== Mus musculus Dnajc27, DnaJ homolog subfamily C member 27 [Q8CFP6] ==

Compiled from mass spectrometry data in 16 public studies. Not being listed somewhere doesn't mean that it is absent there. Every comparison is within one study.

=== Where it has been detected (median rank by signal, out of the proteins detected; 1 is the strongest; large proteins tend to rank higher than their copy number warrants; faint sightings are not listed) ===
midbrain | no. 2900 of 5100 (1 study)
heart | no. 3300 of 5500 (1 study)
retina | no. 3900 of 7300 (1 study)
thalamus | no. 4400 of 8800 (1 study)
brain | no. 4100 of 7100 (6 studies, 3700 to 4900)
cerebral cortex | no. 4300 of 6800 (2 studies, 3400 to 5200)
primary neurons | no. 5200 of 9200 (1 study)
striatum | no. 4500 of 6500 (3 studies, 3200 to 6000)

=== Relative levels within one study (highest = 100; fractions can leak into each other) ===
brain 100, liver 20, kidney 16

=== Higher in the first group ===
sorted male germ cells from mouse testis; zygotene vs leptotene spermatocytes: quantified only in Zygotene (n=3)

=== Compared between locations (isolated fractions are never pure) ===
Mus musculus; kidney vs brain: 6.2-fold lower (n=2)
Mus musculus; liver vs brain: 5.1-fold lower (n=2)